== Irag1 (Inositol 1,4,5-triphosphate receptor associated 1) in Rattus norvegicus ==

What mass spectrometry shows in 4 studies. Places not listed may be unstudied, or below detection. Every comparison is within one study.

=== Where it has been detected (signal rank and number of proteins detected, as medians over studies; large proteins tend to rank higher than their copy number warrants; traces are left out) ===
• blood — #480 of 1400 (1 study)
• hippocampus — #4600 of 8500 (2 studies, 4400 to 4900)

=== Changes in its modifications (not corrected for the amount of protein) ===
• S339 phosphorylation (D3ZDF3): myocardial hypertrophy and fibrosis model vs control, in rat cardiac cells in an in vitro model of myocardial hypertrophy and fibrosis: 1.6-fold lower (n=3)